## Mus musculus Magi1, Membrane-associated guanylate kinase, WW and PDZ domain-containing protein 1

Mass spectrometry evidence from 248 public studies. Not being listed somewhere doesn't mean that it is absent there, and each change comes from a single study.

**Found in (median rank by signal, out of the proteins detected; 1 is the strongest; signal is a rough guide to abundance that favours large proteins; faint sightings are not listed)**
Purkinje cells	#140 of 2600 (1 study)
Hepa 1-6 cells	#670 of 7800 (1 study)
frontal cortex	#960 of 5400 (2 studies, 470 to 1400)
olfactory bulb	#1100 of 3600 (3 studies, 1000 to 1800)
embryonic cerebral cortex	#1400 of 6200 (2 studies, 1100 to 1700)
quadriceps muscle	#1200 of 4000 (1 study)
thalamus	#1800 of 8800 (1 study)
prefrontal cortex	#1400 of 5600 (4 studies, 1200 to 2500)
colon epithelium (Mus musculus with Citrobacter rodentium)	#1700 of 6300 (1 study)
MH22a cells	#1800 of 6300 (1 study)
primary neurons	#2200 of 9200 (1 study)
hypothalamus	#1800 of 6200 (6 studies, 1500 to 2700)
spinal cord	#1300 of 3300 (5 studies, 1000 to 2200)
sciatic nerve	#1900 of 6400 (5 studies, 1600 to 2900)
forebrain	#2200 of 7600 (1 study)
ML-1 cells	#2100 of 7000 (1 study)
late 1-cell embryo	#1900 of 5200 (2 studies, 1800 to 2000)
cortical neurons (Mus musculus with West Nile virus)	#1800 of 4800 (1 study)
cerebral cortex	#2100 of 6500 (10 studies, middle half 1700 to 2300)
striatum	#2100 of 6100 (6 studies, 1500 to 3400)
brain	#2000 of 5800 (30 studies, middle half 1600 to 2600)
MII oocytes	#1900 of 5200 (2 studies, 1800 to 2100)
cortical neurons	#2100 of 5800 (6 studies, 1000 to 4400)
late 2-cell embryo	#2000 of 5200 (2 studies, 1900 to 2100)
dentate gyrus	#1900 of 4700 (1 study)
colon epithelial cells	#2400 of 7300 (2 studies, 1900 to 3000)
skin fibroblasts	#2100 of 5400 (1 study)
anterior presomitic mesoderm	#2500 of 7500 (1 study)
somites	#2600 of 7500 (1 study)
peripheral nerve	#1600 of 2900 (1 study)
corpus callosum	#2200 of 5100 (2 studies, 1400 to 2900)
1-cell embryo	#1500 of 2500 (1 study)
mammary tumor cells	#1600 of 2700 (1 study)
glomeruli	#3100 of 9700 (1 study)
astrocytes	#2600 of 6800 (2 studies, 1000 to 4200)
MIN6 cells	#3000 of 8300 (1 study)
full-grown oocytes	#2000 of 3800 (2 studies, 1800 to 2200)
pancreatic cancer cells	#2800 of 7100 (1 study)
cortico-hippocampal neurons	#2100 of 3800 (1 study)
lung	#2700 of 6500 (12 studies, middle half 2300 to 4200)
hippocampal neurons	#2900 of 7300 (2 studies, 2200 to 3600)
posterior presomitic mesoderm	#2900 of 7400 (1 study)
embryo head	#2900 of 7400 (1 study)
nucleus accumbens	#2600 of 5400 (1 study)
oocytes	#2100 of 3600 (2 studies, 2000 to 2300)
retina	#2800 of 5900 (6 studies, 2400 to 4200)
hippocampus	#2700 of 5400 (20 studies, middle half 2000 to 2900)
hepatoma cells	#3400 of 8600 (1 study)
dorsal root ganglion	#3300 of 7900 (3 studies, 2600 to 3600)
neocortex	#2700 of 5100 (1 study)
cancer-associated fibroblasts	#2800 of 5500 (1 study)
mini-oocytes	#3000 of 6000 (1 study)
submandibular gland	#2400 of 3900 (1 study)
brainstem	#2200 of 3300 (1 study)
kidney	#3400 of 7400 (3 studies, 3000 to 5100)
hepatocytes	#3200 of 6600 (3 studies, 1900 to 3800)
sublingual gland	#2500 of 3900 (1 study)
iKras PDAC cells	#3000 of 5100 (1 study)
dentate gyrus granule cell layer	#2600 of 3700 (1 study)
lung tumor	#3100 of 5500 (1 study)
cultured hippocampal neurons	#2900 of 4400 (1 study)
liver sinusoidal endothelial cells	#3500 of 6500 (1 study)
liver	#3400 of 6000 (37 studies, middle half 2800 to 4000)
NSC-34 cells	#3500 of 6300 (1 study)
intestine	#3900 of 7600 (3 studies, 3100 to 5500)
cortical astrocytes	#3600 of 6500 (1 study)
neural retina	#3500 of 6200 (2 studies, 3500 to 3600)
heart	#3100 of 4900 (3 studies, 2700 to 4400)
cerebellum	#3700 of 6700 (4 studies, 2400 to 4900)
small intestine	#3700 of 6900 (1 study)
cortex	#2900 of 4200 (3 studies, 930 to 3200)
jejunum	#4000 of 7600 (2 studies, 2400 to 5500)
brown adipose tissue	#3700 of 6600 (2 studies, 2400 to 5000)
cortical cultures	#3000 of 4200 (1 study)
midbrain	#3400 of 5100 (1 study)
pancreatic islets	#4500 of 8500 (2 studies, 4100 to 4800)
LM3 cells	#3800 of 5800 (1 study)
Neuro-2a cells	#4300 of 7200 (2 studies, 3400 to 5200)
colon	#4800 of 8800 (3 studies, 2600 to 5600)
thoracic aorta	#4500 of 7900 (1 study)
embryonic stem cells	#4300 of 6800 (5 studies, 2900 to 4800)
visceral adipose tissue	#4900 of 8700 (1 study)
microglia	#4700 of 8000 (2 studies, 3100 to 6400)
cardiac outflow tract	#4200 of 6200 (1 study)
spermatocytes	#4500 of 7000 (1 study)
subcutaneous adipose tissue	#5000 of 8700 (1 study)
stomach	#4700 of 7700 (3 studies, 4500 to 5300)
N9 microglia	#4300 of 6300 (1 study)
ovary	#4500 of 6900 (2 studies, 3800 to 5200)
spermatogonia	#4700 of 7300 (1 study)
C2C12 cells	#4600 of 7200 (1 study)
brain endothelial cells	#4800 of 7200 (1 study)
embryonic fibroblasts	#5000 of 8000 (6 studies, 3300 to 5900)
spinal cord stem cell cultures	#5000 of 7700 (1 study)
pancreas	#5000 of 7400 (2 studies, 4500 to 5400)
B16-F10 cells	#5000 of 7400 (1 study)
fibroblasts	#5200 of 7900 (1 study)

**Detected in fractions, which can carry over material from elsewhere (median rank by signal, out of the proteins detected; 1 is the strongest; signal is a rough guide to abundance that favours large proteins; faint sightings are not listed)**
cerebral cortex, synaptoneurosomes	#1100 of 8600 (1 study)

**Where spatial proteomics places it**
actin-binding proteins	cortical neurons

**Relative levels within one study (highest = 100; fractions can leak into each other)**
brain 100, liver 63, kidney 44
MII oocytes 100, late 1-cell embryo 100, late 2-cell embryo 82, 4-cell embryo 62, down to blastocyst 28
brain 100, liver 50, kidney 39
brain 100, liver 70, lung 67, small intestine 44, down to gonadal adipose tissue 22
dorsal spinal cord 100, sciatic nerve 100, dorsal root ganglion 49, paw skin 16
olfactory bulb 100, tectum 68, frontal cortex 67, striatum 56, down to cerebellum 29
fractions of 4T1 cells: small extracellular vesicles 100, motile vesicles 78, blebbisomes 54, large extracellular vesicles 41, down to 2800 g pellet 24

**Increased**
Compound 27 Elovl1 inhibitor (5 days) vs vehicle — cytoplasmic fraction of bone marrow cells from INR leukemic mice co-cultured with bone marrow endothelial cells — 2x (n=3)
72 h of epiblast-like cell induction vs untreated — mouse embryonic stem cells (E14TG2a) differentiated towards epiblast-like cells — 2.8x (n=4)
mTOR inhibitor (48 h) vs untreated — mouse E14 embryonic stem cells — 1.6x (n=3)
Rbm20 P635L knock-in vs wild type — NP-40 soluble fraction of left ventricles of 14-17 week old mice — 1.4x (n=6)
Rbm20 R636Q knock-in vs wild type — NP-40 soluble fraction of left ventricles of 14-17 week old mice — 1.4x (n=6)
Ndufs4 knockout vs non-targeting control — allograft tumors of mouse melanoma cells grown in C57BL/6 mice — 1.3x (n=4)
postnatal day 15 vs day 10 — oocytes isolated from mouse ovaries — 2x (n=6)

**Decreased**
blastocyst vs full-grown oocyte — blastocysts from C57BL/6J female x PWK/PhJ male mice, cultured in vitro from 8-cell embryos vs full-grown oocytes of C57BL/6J female mice — quantified only in Full-grown oocyte (n=2)
CYLD-deficient vs wild-type, day 4 of reprogramming — mouse embryonic fibroblasts and early iPSC colonies during reprogramming with Yamanaka factors — 1.8x (n=3)
medium from Atg7 knockout adipocytes vs medium from wild type adipocytes, both on high-fat diet — medium conditioned for 24 h by gonadal white adipose tissue adipocytes from high-fat-diet-fed mice — 4.7x (n=4)
CGI-58 ASO vs control ASO, both on CDAHFD — liver of mice fed a choline-deficient, L-amino acid-defined, high-fat diet — 2.2x (n=6)
bleomycin-induced fibrosis at day 28 vs healthy day 0 — lung tissue of mice — 1.5x (n=4)
low arginine vs normal arginine medium, both with DMSO — mouse MBEC4 brain microvascular endothelial cells — 2.5x (n=3)
APP NL-G-F knock-in vs wild type, 12 months old — CD11b-positive microglia isolated from cerebrum of mice — 3.6x (n=3)
8F mini-oocytes (day 21) vs in vivo fully grown oocytes — oocyte-like cells (mini-oocytes) induced in culture from mouse embryonic stem cells vs fully grown oocytes collected from ovaries of mice — 1.8x (n=3)
beta-cell Vps41 knockout vs floxed control — pancreatic islets of female mice — 3.1x (n=3)
24 h 2D culture of primary hepatocytes vs whole liver — primary hepatocytes isolated from liver of adult male C57BL/6NTac mice and 2D-cultured vs liver of adult male C57BL/6NTac mice — 2.4x (n=8)
early pachytene vs zygotene spermatocytes — sorted male germ cells from mouse testis — 2.1x (n=3)

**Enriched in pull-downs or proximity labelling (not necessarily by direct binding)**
astrocyte TurboID pull-down vs tdTomato control pull-down, both PBS-injected — streptavidin pull-downs of biotinylated proteins from cortex of adult mice with astrocyte-specific AAV expression — 3.2x (n=3)
astrocyte TurboID pull-down vs tdTomato control pull-down, both LPS-injected — streptavidin pull-downs of biotinylated proteins from cortex of adult mice with astrocyte-specific AAV expression — 4.1x (n=3)
PSD95 turboID vs no turboID — streptavidin pull-downs of biotinylated proteins from mouse cortical neurons — 2.9x (n=2)
cilia-targeted BioID2 vs BioID2 alone, both wild type — streptavidin pull-downs from biotin-labelled mouse IMCD3 cells — quantified only in cilia-BioID2 WT (n=6, technical repeats)
CLOCK pull-down vs IgG control, ZT4 — chromatin immunoprecipitates from formaldehyde-crosslinked kidney of C57BL/6N mice — quantified only in CLOCK ZT4 (n=4)
CLOCK pull-down vs IgG control, ZT7 — chromatin immunoprecipitates from formaldehyde-crosslinked liver of C57BL/6N mice — 16x (n=4)
HOXA5 pull-down vs IgG control — chromatin immunoprecipitates from formaldehyde-crosslinked lung of C57BL/6N mice — quantified only in HOXA5 (n=4)
APEX2 labeling vs APEX2-negative control — streptavidin pull-downs from medial forebrain bundle of adult mice with APEX2 expressed in dopaminergic neurons — quantified only in MFB APEX2 (n=4)
PSD-targeted TurboID vs no TurboID — streptavidin pull-downs from somatosensory cortex of Tlx3-Cre mice (layer 5 IT neurons) — quantified only in Tlx3 PSD (n=2)
Hic-5-BirA* pull-down vs BirA* empty vector pull-down — streptavidin pull-downs of nuclear fractions from mouse squamous cell carcinoma cells expressing FAK — quantified only in Hic-5-BirA* (n=3)
APEX2 labeling vs APEX2-negative control — streptavidin pull-downs from striatum of adult mice with APEX2 expressed in dopaminergic neurons — quantified only in Str APEX2 (n=4)
Anxa1-Cre APEX2 pull-down vs Cre-negative control, Lrrk2 G2019S vehicle — streptavidin pull-downs of APEX2-biotinylated proteins from the striatum of adult mice with Anxa1-Cre-targeted dopamine axons — 14x (n=3)
APEX2 labeling vs APEX2-negative control — streptavidin pull-downs from ventral midbrain of adult mice with APEX2 expressed in dopaminergic neurons — quantified only in VM APEX2 (n=4)

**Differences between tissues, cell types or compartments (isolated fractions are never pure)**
MoVes vs large EVs — extracellular vesicles from mouse 4T1 breast cancer cells — 1.6x higher (n=3)
isolated brain endothelial cells vs full brain tissue — Mus musculus — 7.9x lower (n=4)
cerebellum vs frontal cortex — Mus musculus — 2.2x lower (n=8)
cTECs vs mTECs — Mus musculus — 1.4x lower (n=3)
dorsal spinal cord vs dorsal root ganglia — Mus musculus — 2.1x higher (n=6)
hippocampus vs cerebral cortex — Mus musculus — 1.6x lower (n=16)
kidney vs brain — Mus musculus — 2.3x lower (n=2)
kidney vs brain — Mus musculus — 2.6x lower (n=2)
kidney vs liver, ZT4 — Mus musculus nuclear extract — 2.8x lower (n=3)
kidney vs liver, ZT7 — Mus musculus nuclear extract — 1.6x lower (n=3)
kidney vs liver, ZT10 — Mus musculus nuclear extract — 2.2x lower (n=3)
liver vs brain — Mus musculus — 1.6x lower (n=2)
liver vs brain — Mus musculus — 2x lower (n=2)
lung vs liver, ZT7 — Mus musculus nuclear extract — 1.7x higher (n=3)
lung vs liver, ZT10 — Mus musculus nuclear extract — 2.9x higher (n=3)
nucleus vs whole cell input — mouse neural stem cells — 1.9x higher (n=4)
nucleus vs cytosol — mouse neural stem cells — 1.7x higher (n=4)

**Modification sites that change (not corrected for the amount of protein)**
S1341 phosphorylation (Q6RHR9): insulin (100 nM, 10 min) vs no insulin, in control cells — mouse 3T3-L1 adipocytes differentiated in culture — 1.5x lower (n=6)
S1341 phosphorylation (Q6RHR9): chronic insulin vs untreated, both insulin-stimulated — mouse 3T3-L1 adipocytes differentiated in culture — 2x higher (n=4)
S1341 phosphorylation (Q6RHR9): dexamethasone vs untreated, both insulin-stimulated — mouse 3T3-L1 adipocytes differentiated in culture — 1.8x lower (n=4)
S1341 phosphorylation (Q6RHR9): dexamethasone vs untreated, both unstimulated — mouse 3T3-L1 adipocytes differentiated in culture — 2.1x lower (n=4)
S1341 phosphorylation (Q6RHR9): 72 h of epiblast-like cell induction vs untreated — mouse embryonic stem cells (E14TG2a) differentiated towards epiblast-like cells — 8.1x higher (n=4)
S1450 phosphorylation (Q6RHR9): Fgfr2 lacking exon 18 overexpression vs GFP — mouse NMuMG mammary epithelial cells stably expressing the indicated construct — 1.8x higher (n=4)
S733 phosphorylation (Q6RHR9): TrkC D240A;D242A knock-in vs wild type — cortex of 4-6 week-old mice — 1.9x lower (n=4)
S751 phosphorylation (Q6RHR9): high KCl (56 mM, 5 min) vs low KCl (5.6 mM, 5 min) — cultured hippocampal neurons from mouse embryos (DIV21) — 1.5x lower (n=4)
Y159 phosphotyrosine (Q6RHR9): Fgfr2 lacking exon 18 vs full-length Fgfr2 — mouse NMuMG mammary epithelial cells stably expressing the indicated construct — 1.8x higher (n=3)
Y373 phosphotyrosine (Q6RHR9): Fgfr2 lacking exon 18 vs full-length Fgfr2 — mouse NMuMG mammary epithelial cells stably expressing the indicated construct — 3.5x lower (n=3)